DNA replication licensing factor MCM6 (NCU05194) in Neurospora crassa

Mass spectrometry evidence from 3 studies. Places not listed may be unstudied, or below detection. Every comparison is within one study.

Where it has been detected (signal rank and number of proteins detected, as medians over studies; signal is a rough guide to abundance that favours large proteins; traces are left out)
cultured cells | #1400 of 3200 (2 studies, 710 to 2100)
mycelium | #1500 of 3600 (1 study)
conidia | #1700 of 3600 (1 study)